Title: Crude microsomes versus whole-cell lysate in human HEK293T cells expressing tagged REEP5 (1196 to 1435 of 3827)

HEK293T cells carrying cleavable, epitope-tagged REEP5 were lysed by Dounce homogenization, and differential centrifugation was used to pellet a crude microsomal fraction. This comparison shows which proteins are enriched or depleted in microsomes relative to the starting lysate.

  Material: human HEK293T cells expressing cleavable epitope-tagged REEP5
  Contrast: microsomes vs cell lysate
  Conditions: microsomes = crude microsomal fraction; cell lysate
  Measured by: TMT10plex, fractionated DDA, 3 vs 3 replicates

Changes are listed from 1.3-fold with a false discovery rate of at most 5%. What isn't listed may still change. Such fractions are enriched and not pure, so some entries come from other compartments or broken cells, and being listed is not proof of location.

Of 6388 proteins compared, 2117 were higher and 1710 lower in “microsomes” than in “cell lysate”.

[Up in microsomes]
Gene name,Description,Fold,Replicates agreeing
CHPF,Chondroitin sulfate synthase 2,2.5×,3/3
DDX18,ATP-dependent RNA helicase DDX18,2.5×,3/3
COLEC12,Collectin-12,2.5×,3/3
GPAT3,Glycerol-3-phosphate acyltransferase 3,2.5×,3/3
RPS13,Small ribosomal subunit protein uS15,2.5×,3/3
ROR1,Inactive tyrosine-protein kinase transmembrane receptor ROR1,2.5×,3/3
SPATA2,Spermatogenesis-associated protein 2,2.5×,3/3
CLPTM1,Putative lipid scramblase CLPTM1,2.5×,3/3
ZDHHC20,Palmitoyltransferase ZDHHC20,2.5×,3/3
GGCX,Vitamin K-dependent gamma-carboxylase,2.5×,3/3
UBIAD1,UbiA prenyltransferase domain-containing protein 1,2.5×,3/3
SPG21,Maspardin,2.5×,3/3
COL4A2,Collagen alpha-2(IV) chain,2.5×,3/3
TXNDC5,Thioredoxin domain-containing protein 5,2.5×,3/3
RRP36,Ribosomal RNA processing protein 36 homolog,2.5×,3/3
GRAMD1A,Protein Aster-A,2.5×,3/3
PSEN2,Presenilin-2,2.5×,3/3
FAR2,Fatty acyl-CoA reductase 2,2.5×,3/3
TMEM132A,Transmembrane protein 132A,2.5×,3/3
SCD,Stearoyl-CoA desaturase,2.5×,3/3
TBC1D31,TBC1 domain family member 31,2.5×,3/3
RRP1,Ribosomal RNA processing protein 1 homolog A,2.5×,3/3
RTN1,Reticulon-1,2.5×,3/3
NLGN1,Neuroligin-1,2.5×,3/3
SYPL1,Synaptophysin-like protein 1,2.5×,3/3
GNPTAB,N-acetylglucosamine-1-phosphotransferase subunits alpha/beta,2.5×,3/3
MGAT1,"Alpha-1,3-mannosyl-glycoprotein 2-beta-N-acetylglucosaminyltransferase",2.5×,3/3
PDIA3,Protein disulfide-isomerase A3,2.5×,3/3
CLCN5,H(+)/Cl(-) exchange transporter 5,2.5×,3/3
STRIP1,Striatin-interacting protein 1,2.5×,3/3
CLK3,Dual specificity protein kinase CLK3,2.5×,3/3
DDX56,Probable ATP-dependent RNA helicase DDX56,2.5×,3/3
VCAN,Versican core protein,2.5×,3/3
RAB6D,Ras-related protein Rab-6D,2.5×,3/3
DNAJC14,DnaJ homolog subfamily C member 14,2.5×,3/3
CLSTN1,Calsyntenin-1,2.5×,3/3
SCD5,Stearoyl-CoA desaturase 5,2.5×,3/3
LONP2,"Lon protease homolog 2, peroxisomal",2.5×,3/3
MAN1A2,"Mannosyl-oligosaccharide 1,2-alpha-mannosidase IB",2.5×,3/3
NUP42,Nucleoporin NUP42,2.5×,3/3
ALG14,UDP-N-acetylglucosamine transferase subunit ALG14,2.5×,3/3
RAB8A,Ras-related protein Rab-8A,2.5×,3/3
CD63,CD63 antigen,2.5×,3/3
TBL2,Transducin beta-like protein 2,2.5×,3/3
NUP35,Nucleoporin NUP35,2.5×,3/3
LMBR1,Limb region 1 protein homolog,2.5×,3/3
RAB8B,Ras-related protein Rab-8B,2.5×,3/3
RAB3B,Ras-related protein Rab-3B,2.5×,3/3
TMX3,Protein disulfide-isomerase TMX3,2.5×,3/3
RCN2,Reticulocalbin-2,2.5×,3/3
CLPTM1L,Lipid scramblase CLPTM1L,2.5×,3/3
ZNF326,DBIRD complex subunit ZNF326,2.5×,3/3
RAB15,Ras-related protein Rab-15,2.5×,3/3
RAB11A,Ras-related protein Rab-11A,2.5×,3/3
GET1,Guided entry of tail-anchored proteins factor 1,2.5×,3/3
RAB4B,Ras-related protein Rab-4B,2.5×,3/3
CELSR1,Cadherin EGF LAG seven-pass G-type receptor 1,2.5×,3/3
PRXL2A,Peroxiredoxin-like 2A,2.5×,3/3
FN1,Fibronectin,2.5×,3/3
AGPS,"Alkyldihydroxyacetonephosphate synthase, peroxisomal",2.5×,3/3
SSR1,Translocon-associated protein subunit alpha,2.5×,3/3
ZCCHC9,Zinc finger CCHC domain-containing protein 9,2.5×,3/3
CWC15,Spliceosome-associated protein CWC15 homolog,2.5×,3/3
UBXN8,UBX domain-containing protein 8,2.5×,3/3
TMEM163,Transmembrane protein 163,2.5×,3/3
CALR,Calreticulin,2.5×,3/3
RAB5IF,GEL complex subunit OPTI,2.5×,3/3
B4GALT5,"Beta-1,4-galactosyltransferase 5",2.5×,3/3
ICMT,Protein-S-isoprenylcysteine O-methyltransferase,2.5×,3/3
TMOD3,Tropomodulin-3,2.5×,3/3
RAB1B,Ras-related protein Rab-1B,2.5×,3/3
GOLIM4,Golgi integral membrane protein 4,2.5×,3/3
NRAS,GTPase NRas,2.5×,3/3
ANO10,Anoctamin-10,2.5×,3/3
FAR1,Fatty acyl-CoA reductase 1,2.5×,3/3
B3GALNT2,"UDP-GalNAc:beta-1,3-N-acetylgalactosaminyltransferase 2",2.5×,3/3
LDLR,Low-density lipoprotein receptor,2.5×,3/3
RPS4X,"Small ribosomal subunit protein eS4, X isoform",2.4×,3/3
SNAP29,Synaptosomal-associated protein 29,2.4×,3/3
SORL1,Sortilin-related receptor,2.4×,3/3
TRAM1,Translocating chain-associated membrane protein 1,2.4×,3/3
ISG20L2,Interferon-stimulated 20 kDa exonuclease-like 2,2.4×,3/3
RPS19,Small ribosomal subunit protein eS19,2.4×,3/3
PPAN,Suppressor of SWI4 1 homolog,2.4×,3/3
ZNF770,Zinc finger protein 770,2.4×,3/3
FAF2,FAS-associated factor 2,2.4×,3/3
LMNB2,Lamin-B2,2.4×,3/3
PCSK6,Proprotein convertase subtilisin/kexin type 6,2.4×,3/3
TPBG,Trophoblast glycoprotein,2.4×,3/3
B3GLCT,"Beta-1,3-glucosyltransferase",2.4×,3/3
WDR74,WD repeat-containing protein 74,2.4×,3/3
QPCTL,Glutaminyl-peptide cyclotransferase-like protein,2.4×,3/3
ATP2A2,Sarcoplasmic/endoplasmic reticulum calcium ATPase 2,2.4×,3/3
TTF1,Transcription termination factor 1,2.4×,3/3
CAV1,Caveolin-1,2.4×,3/3
GORASP2,Golgi reassembly-stacking protein 2,2.4×,3/3
RAB6B,Ras-related protein Rab-6B,2.4×,3/3
HLA-DQB1,"HLA class II histocompatibility antigen, DQ beta 1 chain",2.4×,3/3
PPIC,Peptidyl-prolyl cis-trans isomerase C,2.4×,3/3
CCPG1,Cell cycle progression protein 1,2.4×,3/3
RRP8,Ribosomal RNA-processing protein 8,2.4×,3/3
LAMC1,Laminin subunit gamma-1,2.4×,3/3
NOP56,Nucleolar protein 56,2.4×,3/3
CHST12,Carbohydrate sulfotransferase 12,2.4×,3/3
NHP2,H/ACA ribonucleoprotein complex subunit 2,2.4×,3/3
MTDH,Protein LYRIC,2.4×,3/3
ABCA3,Phospholipid-transporting ATPase ABCA3,2.4×,3/3
SNAP47,Synaptosomal-associated protein 47,2.4×,3/3
STX3,Syntaxin-3,2.4×,3/3
CRLF1,Cytokine receptor-like factor 1,2.4×,3/3
SULF1,Extracellular sulfatase Sulf-1,2.4×,3/3
EXTL3,Exostosin-like 3,2.4×,3/3
DHRS3,Short-chain dehydrogenase/reductase 3,2.4×,3/3
LDAH,Lipid droplet-associated hydrolase,2.4×,3/3
ITPRIP,"Inositol 1,4,5-trisphosphate receptor-interacting protein",2.4×,3/3
HACD3,Very-long-chain (3R)-3-hydroxyacyl-CoA dehydratase 3,2.4×,3/3
SLC19A1,Reduced folate transporter,2.4×,3/3
PUM3,Pumilio homolog 3,2.4×,3/3
IL6ST,Interleukin-6 receptor subunit beta,2.4×,3/3
SC5D,Lathosterol oxidase,2.4×,3/3

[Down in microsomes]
Symbol,Protein,Fold,Replicates agreeing
PPA2,"Inorganic pyrophosphatase 2, mitochondrial",1.7×,3/3
HEBP1,Heme-binding protein 1,1.7×,3/3
MAP1A,Microtubule-associated protein 1A,1.7×,3/3
PPP5C,Serine/threonine-protein phosphatase 5,1.7×,3/3
ARHGAP35,Rho GTPase-activating protein 35,1.7×,3/3
MRPL40,Large ribosomal subunit protein mL40,1.7×,3/3
MON2,Protein MON2 homolog,1.7×,3/3
SBNO1,Protein strawberry notch homolog 1,1.7×,3/3
NEK3,Serine/threonine-protein kinase Nek3,1.7×,3/3
MTMR12,Myotubularin-related protein 12,1.7×,3/3
ADNP,Activity-dependent neuroprotector homeobox protein,1.7×,3/3
SUMO3,Small ubiquitin-related modifier 3,1.7×,3/3
MRPL37,Large ribosomal subunit protein mL37,1.7×,3/3
SPECC1L,Cytospin-A,1.7×,3/3
BRIP1,Fanconi anemia group J protein,1.7×,3/3
BCS1L,Mitochondrial chaperone BCS1,1.7×,3/3
DDX46,Probable ATP-dependent RNA helicase DDX46,1.7×,3/3
SNF8,Vacuolar-sorting protein SNF8,1.7×,3/3
ARFGEF1,Brefeldin A-inhibited guanine nucleotide-exchange protein 1,1.7×,3/3
SPAG9,C-Jun-amino-terminal kinase-interacting protein 4,1.7×,3/3
CHEK2,Serine/threonine-protein kinase Chk2,1.7×,3/3
USP28,Ubiquitin carboxyl-terminal hydrolase 28,1.7×,3/3
USP10,Ubiquitin carboxyl-terminal hydrolase 10,1.7×,3/3
HOMER2,Homer protein homolog 2,1.7×,3/3
PPP1R7,Protein phosphatase 1 regulatory subunit 7,1.7×,3/3
CACYBP,Calcyclin-binding protein,1.7×,3/3
NANS,N-acetylneuraminate-9-phosphate synthase,1.7×,3/3
NDUFB5,"NADH dehydrogenase [ubiquinone] 1 beta subcomplex subunit 5, mitochondrial",1.7×,3/3
NOLC1,Nucleolar and coiled-body phosphoprotein 1,1.7×,3/3
PPM1F,Protein phosphatase 1F,1.7×,3/3
YY1,Transcriptional repressor protein YY1,1.7×,3/3
BCL10,B-cell lymphoma/leukemia 10,1.7×,3/3
AGTPBP1,Cytosolic carboxypeptidase 1,1.7×,3/3
PCCB,"Propionyl-CoA carboxylase beta chain, mitochondrial",1.7×,3/3
TELO2,Telomere length regulation protein TEL2 homolog,1.7×,3/3
SELENOO,"Protein adenylyltransferase SelO, mitochondrial",1.7×,3/3
ABCF2,ATP-binding cassette sub-family F member 2,1.7×,3/3
MORC2,ATPase MORC2,1.6×,3/3
MDC1,Mediator of DNA damage checkpoint protein 1,1.6×,3/3
MOCS3,Adenylyltransferase and sulfurtransferase MOCS3,1.6×,3/3
NONO,Non-POU domain-containing octamer-binding protein,1.6×,3/3
S100A13,Protein S100-A13,1.6×,3/3
FCHO2,F-BAR domain only protein 2,1.6×,3/3
SMAD4,Mothers against decapentaplegic homolog 4,1.6×,3/3
USP4,Ubiquitin carboxyl-terminal hydrolase 4,1.6×,3/3
RAD50,DNA repair protein RAD50,1.6×,3/3
E2F5,Transcription factor E2F5,1.6×,3/3
SMC1A,Structural maintenance of chromosomes protein 1A,1.6×,3/3
CFAP36,Cilia- and flagella-associated protein 36,1.6×,3/3
ARFGEF2,Brefeldin A-inhibited guanine nucleotide-exchange protein 2,1.6×,3/3
FNTB,Protein farnesyltransferase subunit beta,1.6×,3/3
ARL14EP,ARL14 effector protein,1.6×,3/3
STYX,Serine/threonine/tyrosine-interacting protein,1.6×,3/3
SCYL2,SCY1-like protein 2,1.6×,3/3
UBE2V2,Ubiquitin-conjugating enzyme E2 variant 2,1.6×,3/3
UBAP1,Ubiquitin-associated protein 1,1.6×,3/3
PPP4R3B,Serine/threonine-protein phosphatase 4 regulatory subunit 3B,1.6×,3/3
IQGAP2,Ras GTPase-activating-like protein IQGAP2,1.6×,3/3
EIF4B,Eukaryotic translation initiation factor 4B,1.6×,3/3
PPM1E,Protein phosphatase 1E,1.6×,3/3
HARS1,"Histidine--tRNA ligase, cytoplasmic",1.6×,3/3
ORC5,Origin recognition complex subunit 5,1.6×,3/3
MYBL2,Myb-related protein B,1.6×,3/3
UBL7,Ubiquitin-like protein 7,1.6×,3/3
SUGT1,Protein SGT1 homolog,1.6×,3/3
HELLS,Lymphoid-specific helicase,1.6×,3/3
MRPS31,Small ribosomal subunit protein mS31,1.6×,3/3
NAA15,"N-alpha-acetyltransferase 15, NatA auxiliary subunit",1.6×,3/3
IRAK1,Interleukin-1 receptor-associated kinase 1,1.6×,3/3
CHAMP1,Chromosome alignment-maintaining phosphoprotein 1,1.6×,3/3
ENAH,Protein enabled homolog,1.6×,3/3
NT5C,"5'(3')-deoxyribonucleotidase, cytosolic type",1.6×,3/3
FNBP1L,Formin-binding protein 1-like,1.6×,3/3
ETHE1,"Persulfide dioxygenase ETHE1, mitochondrial",1.6×,3/3
NARS2,Asparaginyl-tRNA synthetase,1.6×,3/3
GRIPAP1,GRIP1-associated protein 1,1.6×,3/3
FBXO30,F-box only protein 30,1.6×,3/3
MORC3,MORC family CW-type zinc finger protein 3,1.6×,3/3
CORO7,Coronin-7,1.6×,3/3
N4BP1,NEDD4-binding protein 1,1.6×,3/3
DCAF6,DDB1- and CUL4-associated factor 6,1.6×,3/3
REXO2,"Oligoribonuclease, mitochondrial",1.6×,3/3
NUTF2,Nuclear transport factor 2,1.6×,3/3
PCYT1A,Choline-phosphate cytidylyltransferase A,1.6×,3/3
CFL1,Cofilin-1,1.6×,3/3
PUF60,Poly(U)-binding-splicing factor PUF60,1.6×,3/3
MAP2K4,Dual specificity mitogen-activated protein kinase kinase 4,1.6×,3/3
PAF1,RNA polymerase II-associated factor 1 homolog,1.6×,3/3
WTAP,Pre-mRNA-splicing regulator WTAP,1.6×,3/3
PRIM2,DNA primase large subunit,1.6×,3/3
SAMHD1,Deoxynucleoside triphosphate triphosphohydrolase SAMHD1,1.6×,3/3
TRAPPC3,Trafficking protein particle complex subunit 3,1.6×,3/3
KLC2,Kinesin light chain 2,1.6×,3/3
CDKN2C,Cyclin-dependent kinase 4 inhibitor C,1.6×,3/3
TERF2IP,Telomeric repeat-binding factor 2-interacting protein 1,1.6×,3/3
SCYL3,Protein-associating with the carboxyl-terminal domain of ezrin,1.6×,3/3
NUDT4B,Diphosphoinositol polyphosphate phosphohydrolase NUDT4B,1.6×,3/3
SCYL1,N-terminal kinase-like protein,1.6×,3/3
SMAD5,Mothers against decapentaplegic homolog 5,1.6×,3/3
GTF2A1,Transcription initiation factor IIA subunit 1,1.6×,3/3
TJAP1,Tight junction-associated protein 1,1.6×,3/3
DDX11L8,Putative ATP-dependent DNA helicase DDX11-like protein 8,1.6×,3/3
WDR44,WD repeat-containing protein 44,1.6×,3/3
NBN,Nibrin,1.6×,3/3
CLNS1A,Methylosome subunit pICln,1.6×,3/3
CLIP1,CAP-Gly domain-containing linker protein 1,1.6×,3/3
LUZP1,Leucine zipper protein 1,1.6×,3/3
ERCC6L,DNA excision repair protein ERCC-6-like,1.6×,3/3
ITSN2,Intersectin-2,1.6×,3/3
CLASP1,CLIP-associating protein 1,1.6×,3/3
PPM1A,Protein phosphatase 1A,1.6×,3/3
SH3BP1,SH3 domain-binding protein 1,1.6×,3/3
BEND3,BEN domain-containing protein 3,1.6×,3/3
PFKFB2,"6-phosphofructo-2-kinase/fructose-2,6-bisphosphatase 2",1.6×,3/3
HAGH,"Hydroxyacylglutathione hydrolase, mitochondrial",1.6×,3/3
MAP4K5,Mitogen-activated protein kinase kinase kinase kinase 5,1.6×,3/3
COPS6,COP9 signalosome complex subunit 6,1.6×,3/3
NRDC,Nardilysin,1.6×,3/3
RABGAP1,Rab GTPase-activating protein 1,1.6×,3/3
WWC2,Protein WWC2,1.6×,3/3